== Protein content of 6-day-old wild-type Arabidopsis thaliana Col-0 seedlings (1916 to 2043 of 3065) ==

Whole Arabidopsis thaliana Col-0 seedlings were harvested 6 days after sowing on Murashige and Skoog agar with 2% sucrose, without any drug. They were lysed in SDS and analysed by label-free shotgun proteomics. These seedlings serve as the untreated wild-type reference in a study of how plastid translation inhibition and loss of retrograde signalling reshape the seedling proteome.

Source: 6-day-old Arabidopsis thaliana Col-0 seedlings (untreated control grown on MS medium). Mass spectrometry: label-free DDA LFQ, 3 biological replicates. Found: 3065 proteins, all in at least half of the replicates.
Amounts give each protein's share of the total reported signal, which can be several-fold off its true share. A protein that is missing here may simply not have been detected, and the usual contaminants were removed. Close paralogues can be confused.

Expressed protein (At2g03510): 43 ppm; Phosphoglucan phosphatase DSP4, chloroplastic (DSP4): 43 ppm; Beta-amylase 3, chloroplastic (BAM3): 42 ppm; Emb|CAB85508.1 (F8F6_90): 42 ppm; Superoxide dismutase [Cu-Zn] 2, chloroplastic (CSD2): 42 ppm; ATP synthase protein MI25 (ATP4): 42 ppm; UDP-glycosyltransferase 74D1 (UGT74D1): 42 ppm; Basic endochitinase B (CHI-B): 42 ppm; Beta-D-glucopyranosyl abscisate beta-glucosidase (BGLU18): 42 ppm; AP-1 complex subunit mu-2 (AP1M2): 42 ppm; Thioredoxin O1, mitochondrial (At2g35010): 42 ppm; Anaerobic nitrite reductase AHB2 (AHB2): 42 ppm; Zinc finger/BTB domain protein (At1g33810): 42 ppm; Gibberellin-regulated protein 14 (GASA14): 42 ppm; Aspartic proteinase A3 (APA3): 42 ppm; Nascent polypeptide-associated complex subunit alpha-like protein 2 (At3g49470): 42 ppm; Outer envelope protein 64, chloroplastic (OEP64): 42 ppm; V-type proton ATPase subunit a2 (VHA-a2): 42 ppm; 2Fe-2S ferredoxin-like superfamily protein (F21O3.19): 41 ppm; Uncharacterized protein (AXX17_At3g54270): 41 ppm; Fatty acid amide hydrolase (FAAH): 41 ppm; CLIP-associated protein (CLASP): 41 ppm; 26S proteasome non-ATPase regulatory subunit 2 homolog B (RPN1B): 41 ppm; Sister chromatid cohesion protein PDS5 homolog A (PDS5A): 41 ppm; Monodehydroascorbate reductase 4, peroxisomal (MDAR4): 41 ppm; Phosphoinositide phosphatase SAC7 (SAC7): 41 ppm; DNA damage-repair/toleration protein DRT102 (DRT102): 41 ppm; H/ACA ribonucleoprotein complex subunit 3-like protein (At2g20490): 41 ppm; AT4g13180/F17N18_70 (At4g13180): 41 ppm; Probable glycerol-3-phosphate acyltransferase 8 (GPAT8): 41 ppm.
Arginine biosynthesis bifunctional protein ArgJ, chloroplastic (At2g37500): 41 ppm; Aspartokinase 1, chloroplastic (AK1): 41 ppm; Alpha-L-fucosidase 2 (FUC95A): 41 ppm; Isocitrate dehydrogenase [NAD] catalytic subunit 6, mitochondrial (IDH6): 41 ppm; Probable histone H2A variant 3 (At1g52740/At4g13570/At2g38810/…): 41 ppm; Large ribosomal subunit protein eL34x (RPL34C): 41 ppm; Hypersensitive-induced response protein 3 (HIR3): 41 ppm; Light-inducible protein ATLS1 (F7A7.17): 40 ppm; Light-harvesting complex-like protein OHP1, chloroplastic (OHP1): 40 ppm; Probable pectinesterase/pectinesterase inhibitor 17 (PME17): 40 ppm; Leucine-rich repeat extensin-like protein 4 (LRX4): 40 ppm; Protein DJ-1 homolog D (DJ1D): 40 ppm; 7-dehydrocholesterol reductase (DWF5): 40 ppm; Monothiol glutaredoxin-S12, chloroplastic (GRXS12): 40 ppm; Eukaryotic translation initiation factor 4B3 (EIF4B3): 40 ppm; Expressed protein (SWIB6): 40 ppm; CAAX prenyl protease 1 homolog (FACE1): 40 ppm; Large ribosomal subunit protein P1y (RPP1C): 40 ppm; Protein LUTEIN DEFICIENT 5, chloroplastic (CYP97A3): 40 ppm; Casein kinase II subunit alpha-4, chloroplastic (CKA4): 40 ppm; Protein RALF-like 33 (RALFL33/RALF23): 40 ppm; Glutathione S-transferase Z1 (GSTZ1): 40 ppm; Elongation factor 1-beta 1 (At5g12110): 40 ppm; Auxin-induced in root cultures protein 12 (AIR12): 40 ppm; TolB protein-like protein (At4g01870): 40 ppm; Peptide chain release factor APG3, chloroplastic (APG3): 40 ppm; Probable protein phosphatase 2C 76 (At5g53140): 40 ppm; Probable cinnamyl alcohol dehydrogenase 1 (CAD1): 40 ppm; phosphoglucomutase (alpha-D-glucose-1,6-bisphosphate-dependent) (K10A8_10): 39 ppm; Arginase 1, mitochondrial (ARGAH1): 39 ppm.
Ras-related protein RABD1 (RABD1): 39 ppm; Syntaxin-132 (SYP132): 39 ppm; ER membrane protein complex subunit 7 homolog (At4g32130): 39 ppm; Protein STRICTOSIDINE SYNTHASE-LIKE 10 (SSL10): 39 ppm; Branched-chain-amino-acid aminotransferase-like protein 2 (At5g27410): 39 ppm; Inactive GDSL esterase/lipase-like protein 25 (MVP1): 39 ppm; ATP-dependent 6-phosphofructokinase 5, chloroplastic (PFK5): 39 ppm; Aldehyde dehydrogenase family 3 member I1, chloroplastic (ALDH3I1): 39 ppm; Protein IN CHLOROPLAST ATPASE BIOGENESIS, chloroplastic (PAB): 39 ppm; Small nuclear ribonucleoprotein-associated protein (MFC16.13): 39 ppm; Uridylate kinase PUMPKIN, chloroplastic (PUMPKIN): 39 ppm; 12S seed storage protein CRD (CRD): 39 ppm; Long chain acyl-CoA synthetase 6, peroxisomal (LACS6): 39 ppm; Kinesin-like protein KIN-14A (KIN14A): 39 ppm; Cytochrome c1 2, heme protein, mitochondrial (CYC1-2): 39 ppm; Cullin-1 (CUL1): 39 ppm; Isopentenyl-diphosphate Delta-isomerase I, chloroplastic (IPP1): 39 ppm; Protein transport protein SEC23 B (SEC23B): 39 ppm; Vesicle-associated protein 1-2 (PVA12): 39 ppm; AT4g12600/T1P17_190 (At4g12600): 39 ppm; AP-4 complex subunit mu (AP4M): 39 ppm; Peroxisomal membrane protein 11E (PEX11E): 39 ppm; V-type proton ATPase subunit G2 (VHA-G2): 39 ppm; Mitochondrial import receptor subunit TOM20-2 (TOM20-2): 38 ppm; Ras-related protein RABA2a (RABA2A): 38 ppm; VAMP-like protein YKT61 (YKT61): 38 ppm; Serine/threonine-protein kinase VIK (VIK): 38 ppm; NAD(P)-binding Rossmann-fold superfamily protein (At3g20790): 38 ppm; Small nuclear ribonucleoprotein SmD1b (SMD1B/SMD1A): 38 ppm; Eukaryotic translation initiation factor isoform 4E (EIF(ISO)4E): 38 ppm.
Flowering locus K homology domain (FLK): 38 ppm; Ubiquitin-fold modifier 1 (At1g77710): 38 ppm; Large ribosomal subunit protein eL30y (RPL30B): 38 ppm; AT3g27570/MMJ24_12 (At3g27570): 38 ppm; Probable plastid-lipid-associated protein 1, chloroplastic (PAP1): 38 ppm; Putative RNA-binding protein (RBGD2): 38 ppm; Red chlorophyll catabolite reductase, chloroplastic (RCCR): 38 ppm; NADH-ubiquinone oxidoreductase chain 4 (ND4): 38 ppm; Large ribosomal subunit protein uL29w (RPL35D): 37 ppm; Short-chain dehydrogenase/reductase SDRA (SDRA): 37 ppm; E3 ubiquitin-protein ligase UPL3 (UPL3): 37 ppm; Monothiol glutaredoxin-S15, mitochondrial (GRXS15): 37 ppm; Phototropin-2 (PHOT2): 37 ppm; Isocitrate dehydrogenase [NAD] regulatory subunit 2, mitochondrial (IDH2): 37 ppm; Cytosolic calcium-binding protein 2 (CCaP2): 37 ppm; sn-2 acyl-lipid omega-3 desaturase (ferredoxin), chloroplastic (FAD7): 37 ppm; L-galactono-1,4-lactone dehydrogenase, mitochondrial (GLDH): 37 ppm; Sulfoquinovosyl transferase SQD2 (SQD2): 37 ppm; Oleosin 18.5 kDa (At4g25140): 37 ppm; RuvB-like protein 1 (RIN1): 37 ppm; Receptor-like kinase TMK4 (TMK4): 37 ppm; Developmentally-regulated G-protein 1 (DRG1/DRG2): 37 ppm; Protein PELPK1 (PELPK1): 37 ppm; Mitogen-activated protein kinase kinase 2 (MKK2): 37 ppm; NPL4-like protein 2 (At2g47970): 36 ppm; Glutamine--tRNA ligase, cytoplasmic (OVA9): 36 ppm; Catalase-1 (CAT1): 36 ppm; Ferritin-3, chloroplastic (FER3): 36 ppm; Universal stress protein PHOS34 (PHOS34): 36 ppm; Protein groES (At1g23100): 36 ppm.
(thale cress) hypothetical protein (AXX17_At1g57060): 36 ppm; AT5g64130/MHJ24_11 (MHJ24.11): 36 ppm; Nucleosome assembly protein 1;3 (NAP1;3): 36 ppm; ATP-dependent zinc metalloprotease FTSH 12, chloroplastic (FTSH12): 36 ppm; Protein CHLORORESPIRATORY REDUCTION 6, chloroplastic (CRR6): 36 ppm; Serine/threonine-protein phosphatase BSL2 (BSL2): 36 ppm; Cytochrome P450 71B7 (CYP71B7): 36 ppm; Alkaline/neutral invertase E, chloroplastic (INVE): 36 ppm.